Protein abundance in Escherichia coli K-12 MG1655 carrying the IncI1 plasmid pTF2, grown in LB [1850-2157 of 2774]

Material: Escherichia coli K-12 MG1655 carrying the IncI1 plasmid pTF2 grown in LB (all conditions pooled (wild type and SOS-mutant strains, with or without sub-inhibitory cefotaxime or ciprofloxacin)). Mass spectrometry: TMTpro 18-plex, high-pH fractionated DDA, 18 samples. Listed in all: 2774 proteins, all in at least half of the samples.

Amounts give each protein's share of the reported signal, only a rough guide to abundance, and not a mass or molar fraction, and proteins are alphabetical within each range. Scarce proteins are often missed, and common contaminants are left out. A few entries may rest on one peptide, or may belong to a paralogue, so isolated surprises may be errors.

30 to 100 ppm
acyl carrier protein phosphodiesterase (acpH); holo- (acpS); DNA-binding transcriptional repressor AcrR (acrR); acetate/glycolate:cation symporter (actP); putative oxidoreductase AegA (aegA); DNA oxidative demethylase (alkB); (S)-ureidoglycine aminohydrolase (allE); N-acetylmuramoyl-L-alanine amidase A (amiA); N-acetylmuramoyl-L-alanine amidase D (amiD); protein AmpE (ampE); cytochrome bd-II subunit 2 (appB).
ribulokinase (araB); DNA-binding transcriptional repressor ArsR (arsR); L-arginine ABC transporter periplasmic binding protein (artJ); L-arginine ABC transporter membrane subunit ArtM (artM); arginine N-succinyltransferase (astA); sensor histidine kinase BaeS (baeS); cellulose phosphoethanolamine transferase (bcsG); prophage lipoprotein BorD (borD); vitamin B12 ABC transporter ATP binding subunit (btuD); gamma-butyrobetainyl-CoA:carnitine CoA transferase (caiB); crotonobetainyl-CoA hydratase (caiD).
periplasmic heme chaperone (ccmE); DNA-binding transcriptional activator CdaR (cdaR); excinuclease Cho (cho); chloride:H(+) antiporter ClcA (clcA); cardiolipin synthase B (clsB); cardiolipin synthase C (clsC); nicotinate-nucleotide--dimethylbenzimidazole phosphoribosyltransferase (cobT); DNA-binding transcriptional repressor ComR (comR); cAMP phosphodiesterase (cpdA); copper binding protein CutA (cutA); D-serine/alanine/glycine/:H(+)symporter (cycA).
phosphoadenosine phosphosulfate reductase (cysH); sulfate adenylyltransferase subunit 1 (cysN); sulfate:H(+) symporter (cysZ); aerobic C4-dicarboxylate transporter DauA (dauA); ATP-dependent RNA helicase DbpA (dbpA); sensor histidine kinase DcuS (dcuS); DNA-binding transcriptional activator DecR (decR); putative diguanylate cyclase DgcI (dgcI); DNA-binding transcriptional dual regulator DhaR (dhaR); DNA polymerase IV (dinB); DNA damage-inducible protein D (dinD).
diguanylate cyclase DosC (dosC); DNA-binding transcriptional dual regulator DsdC (dsdC); D-aminoacyl-tRNA deacylase (dtd); dipeptide/tripeptide:H(+) symporter DtpA (dtpA); dipeptide/tripeptide:H(+) symporter DtpB (dtpB); tRNA-dihydrouridine(16) synthase (dusC); enterobactin synthase component B (entB); 2,3-dihydroxybenzoate-AMP ligase (entE); putative ethanolamine catabolic microcompartment shell protein EutM (eutM); Ton complex subunit ExbB (exbB); exonuclease X (exoX).
DNA-binding transcriptional repressor FabR (fabR); long-chain acyl-CoA thioesterase FadM (fadM); sulfurtransferase for molybdenum cofactor sulfuration (fdhD); formate dehydrogenase H (fdhF); formate dehydrogenase N subunit gamma (fdnI); formate dehydrogenase O subunit gamma (fdoI); reduced ferredoxin (fdx); ferric citrate ABC transporter ATP binding subunit (fecE); putative iron ABC exporter membrane subunit FetB (fetB); iron(III) hydroxamate ABC transporter periplasmic binding protein (fhuD); Zn(2(+))/Fe(2(+))/Cd(2(+)) exporter (fieF).
peptidyl-prolyl cis-trans isomerase FkpB (fkpB); flavodoxin 2 (fldB); dihydroneopterin aldolase (folB); fructoselysine 6-phosphate deglycase (frlB); S-formylglutathione hydrolase FrmB (frmB); DNA-binding transcriptional repressor FrmR (frmR); cell division protein FtsL (ftsL); cell division protein FtsQ (ftsQ); fumarase D (fumD); protein FxsA (fxsA); galactarate/D-glucarate transporter GarP (garP).
glyoxylate carboligase (gcl); DNA-binding transcriptional dual regulator GcvA (gcvA); putative transcriptional regulator GcvR (gcvR); antitoxin of the GhoTS toxin-antitoxin system (ghoS); DNA-binding transcriptional repressor GlaR (glaR); L-glutamine ABC transporter membrane subunit (glnP); glycerol facilitator (glpF); glutaminase 2 (glsB); glutamate:sodium symporter (gltS); D-glycero-beta-D-manno-heptose-1,7-bisphosphate 7-phosphatase (gmhB); putative phosphatidylethanolamine synthesis regulator GnsA (gnsA).
reduced glutaredoxin 1 (grxA); guanine deaminase (guaD); inibitor of reinitiation of DNA replication (hda); DNA-binding transcriptional dual regulator HdfR (hdfR); uroporphyrinogen-III synthase (hemD); serine/threonine-protein kinase toxin HipA (hipA); antitoxin/DNA-binding transcriptional repressor HipB (hipB); putative bifunctional phosphoribosyl-AMP cyclohydrolase/phosphoribosyl-ATP pyrophosphatase (hisI); DNA polymerase III subunit delta (holA); DNA polymerase III subunit delta' (holB); DNA polymerase III subunit theta (holE).
hydrogenase 2 maturation protease (hybD); hydrogenase 3 maturation protease (hycI); carbamoyl-- (hypF); DNA-binding transcriptional dual regulator HypT (hypT); isopentenyl-diphosphate Delta-isomerase (idi); acetohydroxy acid synthase I subunit IlvN (ilvN); DNA-binding transcriptional dual regulator IlvY (ilvY); prophage CPS-53 integrase (intS); anti-adaptor protein IraM (iraM); ditrans,polycis-undecaprenyl-diphosphate synthase (ispU); DNA-binding transcriptional activator KdpE (kdpE).
K(+):H(+) symporter Kup (kup); peptidase domain-containing ABC transporter (lcl[1492]); hypothetical protein (lcl[2134]); hypothetical protein (lcl[2298]); murein tetrapeptide carboxypeptidase (ldcA); 3-isopropylmalate dehydrogenase (leuB); 3-isopropylmalate dehydratase subunit LeuD (leuD); lipoyl(octanoyl) transferase (lipB); branched chain amino acid/phenylalanine ABC transporter periplasmic binding protein (livJ); lipoprotein release complex - ATP binding subunit (lolD); lipopolysaccharide transport system protein LptF (lptF).
lipid A-core phosphotransferase (lpxT); DNA-binding transcriptional dual regulator LrhA (lrhA); Autoinducer-2 ABC transporter ATP binding subunit (lsrA); lysine:H(+) symporter (lysP); ABC transporter family protein MdlA (mdlA); multidrug efflux pump RND permease subunit MdtB (mdtB); multidrug efflux pump MdtK (mdtK); 1,4-dihydroxy-2-naphthoyl-CoA hydrolase (menI); peptidoglycan DD-endopeptidase/peptidoglycan LD-endopeptidase (mepA); O-succinylhomoserine(thiol)-lyase/O-succinylhomoserine lyase (metB); molybdopterin synthase sulfur carrier subunit (moaD).
molybdate ABC transporter ATP binding subunit (modC); molybdopterin-synthase adenylyltransferase (moeB); murein tripeptide amidase A (mpaA); DNA-binding transcriptional dual regulator MurR (murR); nicotinate-nucleotide adenylyltransferase (nadD); N-acetylneuraminate anomerase (nanQ); nanR; nitrate reductase A subunit gamma (narI); endonuclease VIII (nei); NADPH-dependent ferric-chelate reductase (nfeF); Ni(2(+)) ABC transporter ATP binding subunit NikE (nikE).
nitrite reductase (NADH) small subunit (nirD); lipoprotein-28 (nlpA); anaerobic ribonucleoside-triphosphate reductase activating protein (nrdG); DNA-binding transcriptional regulator NsrR (nsrR); GDP-mannose hydrolase (nudK); putative NUDIX hydrolase with low 3-phosphohydroxypyruvate phosphatase activity (nudL); NADH:quinone oxidoreductase subunit A (nuoA); methylated-DNA-- (ogt); phosphoethanolamine transferase OpgE (opgE); aspartate 1-decarboxylase proenzyme (panD); PanD maturation factor (panZ).
cyclic di-GMP phosphodiesterase PdeR (pdeR); 4-hydroxythreonine-4-phosphate dehydrogenase (pdxA); phosphatidylglycerophosphatase C (pgpC); sensor histidine kinase PhoQ (phoQ); lysophospholipase L2 (pldB); nicotinamidase (pncA); nucleoside phosphorylase PpnP (ppnP); primosomal protein N' (priA); primosomal replication protein N'' (priC); antitoxin PrlF (prlF); glycine betaine ABC transporter periplasmic binding protein ProX (proX).
DNA-binding transcriptional dual regulator PspF (pspF); pseudouridine-5'-phosphate glycosidase (psuG); N(5)-carboxyaminoimidazole ribonucleotide mutase (purE); phosphoribosylglycinamide formyltransferase 1 (purN); gamma-glutamyl-gamma-aminobutyraldehyde dehydrogenase (puuC); 5-oxoprolinase component B (pxpB); orotate phosphoribosyltransferase (pyrE); DNA-binding transcriptional activator QseB (qseB); 6-carboxy-5,6,7,8-tetrahydropterin synthase (queD); putative DNA repair helicase RadD (radD); mRNA interferase toxin RelE (relE).
glucose-1-phosphate thymidylyltransferase 2 (rffH); protein N-acetyltransferase RimI (rimI); ribosomal protein S6 modification protein (rimK); ribosomal-protein-L12-serine N-acetyltransferase (rimL); ribonuclease HI (rnhA); rnhB; RNase P protein component (rnpA); 50S ribosomal subunit protein L35 (rpmI); 50S ribosomal subunit protein L36 (rpmJ); RNA polymerase sigma factor RpoH (rpoH); ribonuclease E inhibitor protein B (rraB).
regulator of sigma D (rsd); sensory histidine kinase RstB (rstB); DNA-binding transcriptional dual regulator RutR (rutR); DUF218 domain-containing protein SanA (sanA); ATP-dependent structure-specific DNA nuclease - SbcD subunit (sbcD); succinate:quinone oxidoreductase, membrane protein SdhC (sdhC); DNA-binding transcriptional dual regulator SdiA (sdiA); Sec translocon subunit SecE (secE); Sec translocon subunit SecG (secG); DNA-binding transcriptional dual regulator SgrR (sgrR); nucleoid occlusion factor SlmA (slmA).
sorbitol-specific PTS enzyme IIC2 component (srlA); sorbitol-specific PTS enzyme IIA component (srlB); ClpXP protease specificity-enhancing factor (sspB); SecY-interacting protein (syd); ATPase, T2SS/T4P/T4SS family (tadA); cystine/sulfocysteine:cation symporter (tcyP); Tol-Pal system protein TolR (tolR); DNA topoisomerase III (topB); DNA-binding transcriptional dual regulator TorR (torR); IncI1-type conjugal transfer lipoprotein TraI (traI); tRNA m(6)t(6)A37 methyltransferase (trmO).
tRNA pseudouridine(65) synthase (truC); sulfurtransferase complex subunit TusB (tusB); sulfurtransferase complex subunit TusC (tusC); ubiquinone biosynthesis protein UbiU (ubiU); flavin prenyltransferase (ubiX); DNA-binding transcriptional activator UhpA (uhpA); L-ascorbate specific PTS enzyme IIB component (ulaB); 3-keto-L-gulonate-6-phosphate decarboxylase UlaD (ulaD); DNA-binding transcriptional repressor UlaR (ulaR); lipopolysaccharide core heptose (I) kinase (waaP); putative lipopolysaccharide biosynthesis O-acetyl transferase WbbJ (wbbJ).
putative xanthine dehydrogenase molybdenum-binding subunit XdhA (xdhA); putative xanthine dehydrogenase FAD-binding subunit XdhB (xdhB); site-specific tyrosine recombinase (xerC); DNA-binding transcriptional dual regulator XylR (xylR); DNA gyrase inhibitor YacG (yacG); VOC domain-containing protein YaeR (yaeR); endonuclease/exonuclease/phosphatase domain-containing protein YafD (yafD); putative xylosidase/arabinosidase (yagH); putative ABC transporter membrane subunit YbbP (ybbP); putative exopolysaccharide secretion system auxiliary component (ybcH); PF04237 family protein YbdF (ybdF).
endoribonuclease YbeY (ybeY); DUF2517 domain-containing protein YbfA (ybfA); DUF1722 domain-containing protein YbgA (ybgA); esterase/thioesterase (ybgC); endonuclease/exonuclease/phosphatase domain-containing protein YbhP (ybhP); ABC exporter membrane subunit YbhR (ybhR); DUF1479 domain-containing protein YbiU (ybiU); putative transport protein YbjL (ybjL); putative NAD(P)-binding protein YbjT (ybjT); DUF421 domain-containing protein YcaP (ycaP); NTF2-like domain-containing protein YchJ (ychJ).
DsrE/F sulfur relay family protein YchN (ychN); putative translation factor (yciH); L-Ala-D/L-Glu epimerase (ycjG); DNA-binding transcriptional repressor YcjW (ycjW); putative acyltransferase YdcK (ydcK); flavin reductase-like protein YddH (yddH); PF02464 family protein YdeJ (ydeJ); putative oxidoreductase YdhV (ydhV); putative endoribonuclease YdiZ (ydiZ); DUF1315 domain-containing protein YeaC (yeaC); methylglyoxal reductase YeaE (yeaE).
DUF2492 domain-containing protein YecH (yecH); putative selenium transporter YedE (yedE); putative sulfurtransferase YedF (yedF); YefM antitoxin of the YoeB-YefM toxin-antitoxin pair and DNA binding transcriptional repressor (yefM); uncharacterized protein YegR (yegR); DNA-binding transcriptional regulator YeiE (yeiE); S-formylglutathione hydrolase/S-lactoylglutathione hydrolase (yeiG); putative oxidoreductase YeiQ (yeiQ); zinc-binding GTPase YeiR (yeiR); putative oligopeptide ABC transporter ATP binding subunit YejF (yejF); glutathione S-transferase YfcF (yfcF).
PF08891 family protein YfcL (yfcL); DNA-binding transcriptional dual regulator YfeC (yfeC); uncharacterized protein YffR (yffR); putative transporter YfgO (yfgO); purine nucleoside phosphorylase YfiH (yfiH); thiosulfate sulfurtransferase YgaP (ygaP); DNA-binding transcriptional repressor YgbI (ygbI); putative anti-terminator regulatory protein (ygcP); flap endonuclease (ygdG); putative oxidoreductase YgfF (ygfF); putative oxidoreductase (ygfM).
DUF167 domain-containing protein YggU (yggU); putative transporter YhfK (yhfK); putative DNA-binding transcriptional regulator YhfZ (yhfZ); divergent polysaccharide deacetylase domain-containing protein YibQ (yibQ); DUF937 domain-containing protein YidB (yidB); putative transport protein YidE (yidE); DUF1375 domain-containing putative lipoprotein YidQ (yidQ); IMPACT family member YigZ (yigZ); 6-deoxy-6-sulfofructose-1-phosphate aldolase (yihT); DUF3811 domain-containing protein YjbD (yjbD); PF01894 family protein YjbQ (yjbQ).
putative ATPase, activator of (R)-hydroxyglutaryl-CoA dehdratase (yjiL); DUF445 domain-containing protein YjiN (yjiN); fused putative DNA-binding transcriptional regulator/putative aminotransferase YjiR (yjiR); putative glycyl-radical enzyme activating enzyme YjjW (yjjW); putative tRNA/rRNA methyltransferase YjtD (yjtD); PF16456 family protein YmgD (ymgD); putative TonB-dependent outer membrane receptor (yncD); PF06788 family lipoprotein YnfC (ynfC); DUF1161 domain-containing protein YnfD (ynfD); putative oxidoreductase YnfG (ynfG); putative DNA-binding transcriptional regulator YnfL (ynfL).
DUF333 domain-containing lipoprotein YoaF (yoaF); UFP0181 family protein YoaH (yoaH); protein YodC (yodC); PF13980 family protein YpfN (ypfN); DUF446 domain-containing protein YqcC (yqcC); putative transporter YqeG (yqeG); UPF0114 family protein YqhA (yqhA); PF13997 family protein YqjK (yqjK); protein kinase-like domain-containing protein YrbL (yrbL); gamma-glutamylamine cyclotransferase family protein YtfP (ytfP); DNA-binding transcriptional activator ZntR (zntR).